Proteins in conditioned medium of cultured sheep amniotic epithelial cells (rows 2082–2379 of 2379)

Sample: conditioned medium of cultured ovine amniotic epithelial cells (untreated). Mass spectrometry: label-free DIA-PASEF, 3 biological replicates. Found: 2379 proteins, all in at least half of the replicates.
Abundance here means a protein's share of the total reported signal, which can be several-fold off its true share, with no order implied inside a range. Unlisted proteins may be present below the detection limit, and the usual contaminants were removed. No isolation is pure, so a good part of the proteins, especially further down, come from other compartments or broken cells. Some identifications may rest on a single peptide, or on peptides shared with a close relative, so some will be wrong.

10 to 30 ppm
gene	accession	protein name
A0A6P3THE1	A0A6P3THE1	
A0A6P3TPB8	A0A6P3TPB8	
ARL8B	C5IWT9	ADP-ribosylation factor-like protein 8B
ATOX1	Q9XT28	Copper transport protein ATOX1
CALCA	P01261	Calcitonin
COX7A1	Q9TR28	Cytochrome c oxidase subunit 7A1, mitochondrial
CSNK1A1	P67829	Casein kinase I isoform alpha
DKC1	C5ISB3	H/ACA ribonucleoprotein complex subunit DKC1
FTL	P18686	Ferritin light chain
JEQ12_000183	A0A836AF59	Palmitoyl-protein thioesterase 1
JEQ12_000318	A0A836AFG2	FAS-associated factor 1
JEQ12_000323	A0A6P3TCP2	Oxysterol-binding protein
JEQ12_000335	A0A6P7E783	Glutathione peroxidase
JEQ12_000351	A0A836D7W8	CXXC motif containing zinc binding protein
JEQ12_000447	A0A6P7E9G9	Uncharacterized protein
JEQ12_000544	A0A836APC2	Transforming growth factor beta receptor type 3
JEQ12_000580	A0A836ADB4	Glycogen debranching enzyme
JEQ12_000738	A0A6P3E5M8	Vesicle-trafficking protein SEC22b
JEQ12_000793	A0A6P3DZG8	Histone H2A
JEQ12_000798	A0A6P3DYX0	Splicing factor 3B subunit 4
JEQ12_001092	A0A6P3TKB8	Deaminated glutathione amidase
JEQ12_001359	A0A6P3E6P2	Ubiquitin-like-conjugating enzyme ATG3
JEQ12_001465	A0A6P3DZQ0	D-beta-hydroxybutyrate dehydrogenase, mitochondrial
JEQ12_001493	A0A6P3YH39	procollagen-proline 3-dioxygenase
JEQ12_001513	A0A836APZ4	Alpha-2-HS-glycoprotein
JEQ12_001569	A0A6P3T288	RNA-binding protein FXR1
JEQ12_001573	A0A6P7D544	Ubiquitin carboxyl-terminal hydrolase
JEQ12_001638	A0A6P3YIU1	Importin subunit alpha
JEQ12_001813	A0A6P3E5A1	Ubiquitin-like modifier-activating enzyme 5
JEQ12_001872	A0A836AG10	Glutamine amidotransferase-like class 1 domain-containing protein 3A, mitochondrial
JEQ12_001913	A0A836DAG0	Terpene cyclase/mutase family member
JEQ12_001932	A0A6P3E5C6	Carbonyl reductase (NADPH)
JEQ12_002081	A0A836AA95	NHL repeat-containing protein 3
JEQ12_002140	A0A6P3YJN3	Large ribosomal subunit protein eL21
JEQ12_002182	A0A836A6B7	Poly [ADP-ribose] polymerase
JEQ12_002372	A0A6P7EEY4	cAMP-dependent protein kinase type I-alpha regulatory subunit
JEQ12_002427	A0A6P7EI35	Uncharacterized protein
JEQ12_002462	A0A836A0C3	Envoplakin
JEQ12_002503	A0A6P3TIF4	Uncharacterized protein
JEQ12_002546	A0A836D188	Large ribosomal subunit protein bL12m
JEQ12_002556	A0A835ZXM0	Pyrroline-5-carboxylate reductase
JEQ12_002582	A0A6P3YKB0	WD repeat domain phosphoinositide-interacting protein 3
JEQ12_002684	A0A6P3EAH2	Uncharacterized protein
JEQ12_002750	A0A836A9Z2	2',3'-cyclic-nucleotide 3'-phosphodiesterase
JEQ12_002926	A0A836A726	Xylosyltransferase 2
JEQ12_002939	A0A835ZZ39	Luc7-like protein
JEQ12_002941	A0A6P3EH97	C-Jun-amino-terminal kinase-interacting protein 4
JEQ12_002963	A0A6P3YK09	COP9 signalosome complex subunit 3
JEQ12_002978	A0A6P3YNX1	Lethal giant larvae homologue 2 domain-containing protein
JEQ12_003062	A0A836A1H9	Polyunsaturated fatty acid lipoxygenase ALOX15
JEQ12_003194	A0A835ZZK6	Clustered mitochondria protein homolog
JEQ12_003399	A0A836CZR5	Myeloperoxidase
JEQ12_003419	A0A835ZZZ8	E3 ubiquitin/ISG15 ligase TRIM25
JEQ12_003483	A0A6P3EAV5	Small nuclear ribonucleoprotein E
JEQ12_003570	A0A6P7EP55	Uncharacterized protein
JEQ12_004006	A0A835ZX79	Membrane cofactor protein
JEQ12_004051	A0A6P3YPK5	Aminopeptidase B
JEQ12_004079	A0A6P7ELU0	Delta-like protein
JEQ12_004180	A0A6P7ER40	Selenide, water dikinase 1
JEQ12_004185	A0A836CWB8	Heat shock 70 kDa protein 14
JEQ12_004200	A0A6P3EBL1	Uncharacterized protein
JEQ12_004277	A0A835ZW99	Beta-soluble NSF attachment protein
JEQ12_004376	A0A836CXV6	Isocitrate dehydrogenase [NAD] subunit, mitochondrial
JEQ12_004411	A0A6P7ER64	Uncharacterized protein
JEQ12_004469	A0A6P7EN85	Probable aminopeptidase NPEPL1
JEQ12_004473	A0A6P7ENT3	Uncharacterized protein
JEQ12_004507	A0A836A5P7	Casein kinase II subunit alpha
JEQ12_004569	A0A6P3E9A4	Uncharacterized protein
JEQ12_004575	A0A836CWQ1	Dynein light chain roadblock
JEQ12_004703	A0A836A823	Matrix metalloproteinase-9
JEQ12_004751	A0A6P7EP27	Dolichol-phosphate mannosyltransferase subunit 1
JEQ12_004781	A0A6P7EU88	RNA helicase
JEQ12_004840	A0A6P3EKX4	Cadherin-13
JEQ12_004858	A0A836CVA4	Ubiquitin carboxyl-terminal hydrolase
JEQ12_004953	A0A6P3EKZ4	HEAT repeat-containing protein 3
JEQ12_004990	A0A6P3EFC9	Cleavage and polyadenylation specificity factor subunit 5
JEQ12_005049	A0A836CWU3	THIF-type NAD/FAD binding fold domain-containing protein
JEQ12_005330	A0A6P3ECE4	Ras-related protein Rab-4
JEQ12_005347	A0A835ZUM1	Hexosyltransferase
JEQ12_005370	A0A835ZVC7	DH domain-containing protein
JEQ12_005559	A0A6P7EW24	Uncharacterized protein
JEQ12_006040	A0A835ZZL8	Phosphatidylinositol 4-phosphate 3-kinase C2 domain-containing subunit alpha
JEQ12_006330	A0A6P7EZT8	Nuclear mitotic apparatus protein 1 N-terminal hook domain-containing protein
JEQ12_006332	A0A6P7EUV0	Ragulator complex protein LAMTOR1
JEQ12_006734	A0A835ZSZ6	non-specific serine/threonine protein kinase
JEQ12_006804	A0A836CVI0	Erbin
JEQ12_006895	A0A836CUA1	Complement component C7
JEQ12_006932	A0A835ZS09	Peptidase M12B domain-containing protein
JEQ12_006943	A0A835ZRL9	Cadherin-6
JEQ12_007052	A0A835ZR75	Fibrinogen gamma chain
JEQ12_007054	A0A836CUX2	Fibrinogen beta chain
JEQ12_007066	A0A836A1H3	AH domain-containing protein
JEQ12_007178	A0A836CTL9	Cathepsin O
JEQ12_007478	A0A836CTW9	Selenoprotein F/M domain-containing protein
JEQ12_007542	A0A835ZYB1	Breakpoint cluster region protein
JEQ12_007547	A0A835ZS03	DNA topoisomerase
JEQ12_007734	A0A835ZRP2	Protein unc-45 homolog A
JEQ12_007772	A0A6P3EE78	Elongation factor-like GTPase 1
JEQ12_007917	A0A835ZP89	PX domain-containing protein
JEQ12_007996	A0A835ZQZ0	Golgin subfamily A member 5
JEQ12_008187	A0A835ZP29	3-ketoacyl-CoA thiolase, peroxisomal
JEQ12_008541	A0A6P3EEN6	Leucine zipper transcription factor-like protein 1
JEQ12_008598	A0A835ZXL1	Transmembrane protein 43
JEQ12_008617	A0A6P3EPM7	Uncharacterized protein
JEQ12_008819	A0A6P3E0Y3	Serine palmitoyltransferase 1
JEQ12_008952	A0A836AMM3	DBC1/CARP1 catalytically inactive NUDIX hydrolase domain-containing protein
JEQ12_009185	A0A836AAF4	Multiple PDZ domain protein
JEQ12_009324	A0A836AFV5	Elongator complex protein 3
JEQ12_009444	A0A6P3E660	Zinc finger CCCH domain-containing protein 15
JEQ12_009526	A0A6P3E8K2	EF-hand domain-containing protein
JEQ12_009531	A0A6P3E8K7	PDZ GRASP-type domain-containing protein
JEQ12_009643	A0A836ADK2	Lactase/phlorizin hydrolase
JEQ12_009717	A0A836ANP7	Zinc transporter ZIP10
JEQ12_009880	A0A836AKD5	Mannose-1-phosphate guanylyltransferase regulatory subunit alpha
JEQ12_009898	A0A6P7DQS1	long-chain-fatty-acid--CoA ligase
JEQ12_009973	A0A6P3E6M7	Protein archease
JEQ12_009979	A0A6P3YJK6	MARCKS-related protein
JEQ12_010022	A0A6P7DRA5	Regulator of chromosome condensation
JEQ12_010036	A0A836D7F3	Syntaxin-12
JEQ12_010101	A0A836AEL5	Serine/arginine-rich splicing factor 10
JEQ12_010121	A0A836ANC9	Leucine zipper protein 1
JEQ12_010176	A0A6P7DRY6	ER membrane protein complex subunit 1
JEQ12_010186	A0A836D7J8	Protein RCC2
JEQ12_010234	A0A836CS15	Proteasome subunit beta
JEQ12_010390	A0A6P3YP72	Protein YIPF3
JEQ12_010505	A0A6P7D7D7	Apolipoprotein M
JEQ12_010525	A0A835ZT51	Ig-like domain-containing protein
JEQ12_010728	A0A836CTR3	Phosphatidylinositol-glycan-specific phospholipase D
JEQ12_010754	A0A835ZZ33	Thiopurine S-methyltransferase
JEQ12_010760	A0A836CVR7	Adenylyl cyclase-associated protein
JEQ12_010936	A0A835ZWW3	Mth938 domain-containing protein
JEQ12_010940	A0A6P3EJX5	non-specific serine/threonine protein kinase
JEQ12_011088	A0A835ZU04	Transmembrane protein 109
JEQ12_011188	A0A835ZKU9	Protein phosphatase 1 regulatory subunit 14
JEQ12_011195	A0A6P3EK65	Multifunctional methyltransferase subunit TRM112-like protein
JEQ12_011413	A0A835ZL76	Epidermal growth factor receptor kinase substrate 8-like protein 2
JEQ12_011484	A0A836CSG9	Interferon-induced protein with tetratricopeptide repeats 5
JEQ12_011581	A0A835ZL90	Erlin
JEQ12_011677	A0A835ZM82	NHL repeat-containing protein 2
JEQ12_011690	A0A6P7DE48	Heat shock 70 kDa protein 12A
JEQ12_011796	A0A6P7DD85	Enoyl-CoA hydratase, mitochondrial
JEQ12_011953	A0A835ZLJ9	Tyrosine-protein kinase
JEQ12_011980	A0A836CR17	Ras-related protein Rab-31
JEQ12_011982	A0A836CQY7	Vesicle-associated membrane protein-associated protein A
JEQ12_012004	A0A835ZR81	Heterogeneous nuclear ribonucleoproteins A2/B1
JEQ12_012020	A0A6P3TG72	Haloacid dehalogenase-like hydrolase domain-containing protein 2
JEQ12_012204	A0A6P3YPZ7	Uncharacterized protein
JEQ12_012206	A0A6P7DFZ0	Nucleoside diphosphate kinase
JEQ12_012218	A0A6P3EI17	NADH dehydrogenase [ubiquinone] 1 beta subcomplex subunit 10
JEQ12_012238	A0A6P3EG65	Enoyl-CoA delta isomerase 1, mitochondrial
JEQ12_012255	A0A6P7DE17	Elongin-B
JEQ12_012538	A0A6P7DED6	Uncharacterized protein
JEQ12_012556	A0A836CQK1	Sodium/glucose cotransporter 2
JEQ12_012560	A0A835ZMS5	Septin
JEQ12_012939	A0A6P7DHL8	Core histone macro-H2A
JEQ12_012960	A0A835ZLY6	Carbohydrate sulfotransferase 3
JEQ12_012991	A0A835ZJ75	DNA topoisomerase I
JEQ12_012993	A0A835ZHL6	Adenosine kinase
JEQ12_013289	A0A6P7DHX7	Uncharacterized protein
JEQ12_013290	A0A835ZS65	Protein farnesyltransferase/geranylgeranyltransferase type-1 subunit alpha
JEQ12_013391	A0A836A867	WDR5-like beta-propeller domain-containing protein
JEQ12_013407	A0A6P7DT22	Surfeit locus protein 4
JEQ12_013497	A0A836AJ33	Kynurenine--oxoglutarate transaminase 1
JEQ12_013742	A0A836D3G8	General transcription factor 3C polypeptide 2
JEQ12_013812	A0A6P3YJT2	Uncharacterized protein
JEQ12_013912	A0A6P3YGN1	UDP-glucuronic acid decarboxylase 1
JEQ12_013951	A0A836D7D2	Ubiquitin-ribosomal protein eS31 fusion protein
JEQ12_013989	A0A836AJB4	EF-hand domain-containing protein
JEQ12_014010	A0A836D3G6	Leucine-rich PPR motif-containing protein, mitochondrial
JEQ12_014067	A0A836AJX6	Protein MEMO1
JEQ12_014079	A0A6P3E7D2	Vacuolar proton pump subunit B
JEQ12_014096	A0A6P7DWZ5	Protein-lysine N-trimethyltransferase SMYD5
JEQ12_014104	A0A836A9W9	Deoxyribose-phosphate aldolase
JEQ12_014148	A0A836A7C8	non-specific serine/threonine protein kinase
JEQ12_014201	A0A836A9M9	Fumarylacetoacetase-like C-terminal domain-containing protein
JEQ12_014216	A0A836A9P0	Fibulin-7
JEQ12_014274	A0A836AJR9	Calcium-transporting ATPase
JEQ12_014392	A0A836ACY3	LIM zinc-binding domain-containing protein
JEQ12_014457	A0A836AKG8	Sodium-coupled neutral amino acid symporter 2
JEQ12_014473	A0A836D539	Glucoside xylosyltransferase 1
JEQ12_014585	A0A836A8A7	Short-chain dehydrogenase/reductase family 9C member 7
JEQ12_014616	A0A6P3TLQ8	small monomeric GTPase
JEQ12_014911	A0A6P3EB73	Matrix Gla protein
JEQ12_015215	A0A836A9G5	Tubulin--tyrosine ligase-like protein 12 SET-like domain-containing protein
JEQ12_015269	A0A836D636	Plexin-B2
JEQ12_015410	A0A836D3Q8	RRM domain-containing protein
JEQ12_015478	A0A6P3E4P7	Nicotinamide phosphoribosyltransferase
JEQ12_015759	A0A836A5H2	Poly [ADP-ribose] polymerase
JEQ12_015978	A0A6P7E2J4	Extended synaptotagmin-2
JEQ12_016030	A0A836D4Y8	YjeF N-terminal domain-containing protein 3
JEQ12_016050	A0A6P7E4I8	Regulator of nonsense transcripts 1
JEQ12_016061	A0A836D1C8	Inositol-3-phosphate synthase 1
JEQ12_016266	A0A836AGC4	Importin N-terminal domain-containing protein
JEQ12_016338	A0A836AFU1	GOLD domain-containing protein
JEQ12_016448	A0A836D2Z6	Perilipin
JEQ12_016547	A0A836ACG6	HIT domain-containing protein
JEQ12_016757	A0A836ACV4	Cold-inducible RNA-binding protein
JEQ12_016801	A0A836A918	Protein transport protein Sec24A
JEQ12_016819	A0A6P7E5W4	Testican-3
JEQ12_016820	A0A836A649	Kelch-like protein 3
JEQ12_016857	A0A6P3E9M8	Proheparin-binding EGF-like growth factor
JEQ12_016915	A0A836D5T9	Protein YIPF
JEQ12_017064	A0A836D225	Dihydrofolate reductase
JEQ12_017118	A0A836AH39	Leucyl-cystinyl aminopeptidase
JEQ12_017214	A0A836A3L9	Protein transport protein Sec24B
JEQ12_017240	A0A6P3EDT1	CDGSH iron-sulfur domain-containing protein 2
JEQ12_017336	A0A836D202	Polyadenylate-binding protein 4
JEQ12_017352	A0A836D266	Protein NOXP20
JEQ12_017443	A0A836D0T0	Adhesion G protein-coupled receptor L3
JEQ12_017656	A0A836A2F5	Serine protease HTRA3
JEQ12_017707	A0A6P7E7R6	ATP synthase F(0) complex subunit e, mitochondrial
JEQ12_017821	A0A836A2M5	Protein zwilch
JEQ12_017843	A0A836A235	Kinesin motor domain-containing protein
JEQ12_017882	A0A835ZZY9	Magnesium-dependent phosphatase 1
JEQ12_018244	A0A836A5U0	cAMP-regulated phosphoprotein 19
JEQ12_018324	A0A836AE93	Actin-related protein 10
JEQ12_018481	A0A6P3TG76	Serine/threonine-protein kinase Nek9
JEQ12_018622	A0A836A408	Trophoblast glycoprotein
JEQ12_018678	A0A6P7ED64	RWD domain-containing protein 1
JEQ12_018731	A0A6P3EGU7	Sorting nexin-3
JEQ12_018854	A0A836D0X1	Pantetheinase
JEQ12_019133	A0A836D079	Cytochrome c1, heme protein, mitochondrial
JEQ12_019256	A0A6P3EC66	Derlin
JEQ12_019324	A0A836AAW4	YTH domain-containing family protein
JEQ12_019348	A0A835ZYT1	COP9 signalosome complex subunit 5
JEQ12_019409	A0A836A1C0	Cytosolic fatty-acid binding proteins domain-containing protein
JEQ12_019500	A0A6P3YNA7	Syndecan
JEQ12_020236	A0A835ZHN5	2-iminobutanoate/2-iminopropanoate deaminase
JEQ12_020253	A0A6P7DJ26	Sterol-4-alpha-carboxylate 3-dehydrogenase, decarboxylating
JEQ12_020383	A0A836CPF9	Serine/threonine-protein kinase 26
JEQ12_020602	A0A6P3EFD6	Mitochondrial import inner membrane translocase subunit
JEQ12_020629	A0A835ZRV6	Serine/arginine-rich splicing factor 10
LDHA	Q7YS10	LDHA protein
LIPG	A0A6P3T9I6	Endothelial lipase
Q307G4	Q307G4	Cytosolic NADP-isocitrate dehydrongenase
SERPINA7	P50450	Thyroxine-binding globulin
SFXN1	B2LU20	Sideroflexin-1
SLC2A3	P47843	Solute carrier family 2, facilitated glucose transporter member 3
SPP2	Q70TH4	Secreted phosphoprotein 24
TRNT1	A0A6P3T2Z6	CCA tRNA nucleotidyltransferase 1, mitochondrial
W5NQQ0	W5NQQ0	
W5NR41	W5NR41	
W5NSH2	W5NSH2	
W5NW17	W5NW17	
W5NXA9	W5NXA9	
W5NYG7	W5NYG7	
W5NYU0	W5NYU0	
W5P4M1	W5P4M1	
W5P627	W5P627	
W5P9T4	W5P9T4	
W5PA30	W5PA30	
W5PEY4	W5PEY4	
W5PFT0	W5PFT0	
W5PQF8	W5PQF8	
W5PQL7	W5PQL7	
W5PWM2	W5PWM2	
W5PZL3	W5PZL3	
W5Q0P5	W5Q0P5	
W5Q6V9	W5Q6V9	
W5Q900	W5Q900	
W5QBQ1	W5QBQ1	
W5QGL8	W5QGL8	

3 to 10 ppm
symbol	protein id	description
JEQ12_001410	A0A836AMW3	IQ calmodulin-binding motif-containing protein 1
JEQ12_001867	A0A836D7V5	Cystatin domain-containing protein
JEQ12_002168	A0A836AA16	Ornithine aminotransferase
JEQ12_002881	A0A6P7EGT3	Chromo domain-containing protein
JEQ12_003506	A0A6P3YKC9	Uncharacterized protein
JEQ12_004998	A0A835ZVP3	Carboxylic ester hydrolase
JEQ12_006059	A0A6P7EVM4	Uncharacterized protein
JEQ12_007574	A0A835ZY48	EGF-like domain-containing protein
JEQ12_008966	A0A836ALR0	Importin N-terminal domain-containing protein
JEQ12_009164	A0A836AMB2	Endoplasmic reticulum metallopeptidase 1
JEQ12_009347	A0A836D5B5	L-threonine 3-dehydrogenase, mitochondrial
JEQ12_010174	A0A836D6I3	NADP-dependent oxidoreductase domain-containing protein
JEQ12_011089	A0A836CT05	Transmembrane protein 132A
JEQ12_011979	A0A836CS75	Serine/threonine-protein phosphatase 4 regulatory subunit 1
JEQ12_013549	A0A6P7DUC6	Serine/threonine-protein phosphatase
JEQ12_013698	A0A6P3E250	Splicing factor 3B subunit 6
JEQ12_014053	A0A6P3E7C7	Striatin
JEQ12_014534	A0A836D5E0	Protein MON2 homolog
JEQ12_016059	A0A836D145	peptidylprolyl isomerase
JEQ12_016334	A0A836A335	Choline transporter-like protein
JEQ12_016763	A0A6P7E5N7	DAZ-associated protein 1
JEQ12_017671	A0A6P7E931	Alpha-adducin
JEQ12_018511	A0A836A3V9	serine C-palmitoyltransferase
JEQ12_018868	A0A6P7EAX0	HBS1-like protein
JEQ12_018894	A0A836ABX6	Vacuolar protein sorting-associated protein VTA1 homolog
JEQ12_018973	A0A6P7ECY5	Dynein light chain Tctex-type 1
JEQ12_019401	A0A6P7ECJ9	Uncharacterized protein
JEQ12_019874	A0A835ZI66	60S acidic ribosomal protein P1-like
JEQ12_020189	A0A835ZIP8	LEM domain-containing protein
JEQ12_020478	A0A835ZGJ7	WD repeat-containing protein 44
RILPL1	A0A6P3T685	RILP-like protein 1
SUCLA2	A0A836CZV3	Succinate--CoA ligase [ADP-forming] subunit beta, mitochondrial
W5NRU6	W5NRU6	
W5NUU3	W5NUU3	
W5P090	W5P090	

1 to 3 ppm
gene	accession	protein name
JEQ12_012568	A0A6P7DFV3	Uncharacterized protein